Title: Arf3, ADP-ribosylation factor 3, Rattus norvegicus [P61206]

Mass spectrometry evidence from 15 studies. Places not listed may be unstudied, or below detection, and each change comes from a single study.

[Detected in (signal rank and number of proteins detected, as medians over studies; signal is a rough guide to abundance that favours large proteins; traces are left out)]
- liver microtissues: rank 110 of 880 (1 study)
- neurointermediate lobe of pituitary: rank 310 of 7000 (1 study)
- hippocampus: rank 270 of 4000 (3 studies, 180 to 280)
- bone marrow mesenchymal stromal cells: rank 380 of 7300 (1 study)
- periodontal ligament: rank 210 of 600 (1 study)
- heart: rank 680 of 3200 (4 studies, 500 to 1200)
- heart left ventricle: rank 1500 of 3300 (1 study)

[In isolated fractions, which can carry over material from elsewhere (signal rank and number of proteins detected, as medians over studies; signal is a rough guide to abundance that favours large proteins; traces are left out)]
- spermatids, manchette: rank 390 of 1700 (1 study)

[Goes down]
- bile acid diet (1% w/w, 10 days) vs control diet — colonic epithelial cells isolated from male Wistar Munich rats — 1.8x (n=5)

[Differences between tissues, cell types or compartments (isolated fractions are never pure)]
- synaptic vesicle fraction vs synaptosome fraction — Rattus norvegicus brain — 3.5x lower (n=3)